## mug161 (CWF19-like protein mug161) in Schizosaccharomyces pombe

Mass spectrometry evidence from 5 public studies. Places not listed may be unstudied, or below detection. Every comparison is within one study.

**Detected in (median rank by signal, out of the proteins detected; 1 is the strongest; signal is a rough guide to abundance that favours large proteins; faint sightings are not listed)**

- cultured cells; rank 1400 of 2400 (3 studies, 1100 to 1500)

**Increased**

- thiamine (3 h, slp1 repression) vs no thiamine (3 h) [fission yeast p41-nmt1:slp1 cells grown in EMM]: 1.6x (n=4)
- thiamine (4 h, slp1 repression) vs 0 h [fission yeast p41-nmt1:slp1 cells grown in EMM]: 2x (n=4)
- thiamine (5 h, slp1 repression) vs 0 h [fission yeast p41-nmt1:slp1 cells grown in EMM]: 1.9x (n=4)
- thiamine (6 h, slp1 repression) vs 0 h [fission yeast p41-nmt1:slp1 cells grown in EMM]: 2x (n=4)
- phosphate-free medium for 24 h vs before starvation [Schizosaccharomyces pombe whole-cell lysates]: 1.3x
- phosphate starvation for 12 h vs phosphate-replete medium [culture medium of Schizosaccharomyces pombe cells grown in defined synthetic medium for 12 h]: 3.5x (n=3)